Title: Protein-serine/threonine kinase (PDK1), Sus scrofa [ENSSSCP00000016910]

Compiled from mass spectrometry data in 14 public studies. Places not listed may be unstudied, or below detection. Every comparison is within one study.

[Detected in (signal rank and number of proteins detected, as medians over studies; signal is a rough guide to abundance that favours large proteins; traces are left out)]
left atrium; rank 760 of 5200 (1 study)
heart; rank 510 of 2400 (1 study)
right atrium; rank 790 of 5200 (1 study)
anterior pituitary cells; rank 1100 of 6400 (1 study)
left ventricle; rank 1100 of 5000 (1 study)
artery; rank 740 of 2100 (1 study)
right ventricle; rank 1200 of 5000 (1 study)
peripheral blood mononuclear cells; rank 1000 of 2800 (1 study)
sperm; rank 800 of 1300 (1 study)
pancreatic ductal organoids; rank 2100 of 8300 (1 study)
caudate nucleus; rank 1700 of 5100 (1 study)
heart left ventricle; rank 1500 of 3500 (1 study)
pancreas; rank 2300 of 6500 (2 studies, 2000 to 2700)
cerebral cortex; rank 2200 of 4600 (1 study)
pituitary gland; rank 3000 of 6400 (1 study)
longissimus dorsi muscle; rank 2900 of 5100 (1 study)
lung; rank 3300 of 6100 (1 study)

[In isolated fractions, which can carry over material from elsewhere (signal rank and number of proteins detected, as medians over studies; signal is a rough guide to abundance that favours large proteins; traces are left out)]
artery, decellularized extracellular matrix; rank 710 of 2400 (1 study)

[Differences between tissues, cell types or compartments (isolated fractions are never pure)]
heart tissue biopsies of pigs; right atrium vs right ventricle: 2.2-fold higher (n=3)